## Homo sapiens B3KRA1 – cDNA FLJ33914 fis, clone CTONG2016575, highly similar to SON PROTEIN

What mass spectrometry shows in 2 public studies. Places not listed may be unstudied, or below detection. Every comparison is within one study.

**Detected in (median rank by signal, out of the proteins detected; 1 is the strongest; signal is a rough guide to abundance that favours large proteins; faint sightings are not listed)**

- SEM cells — no. 2200 of 8100 (1 study)
- MAST109 cells — no. 3300 of 8700 (1 study)
- Mast97 cells — no. 3400 of 8700 (1 study)
- KCNR cells — no. 3500 of 8700 (1 study)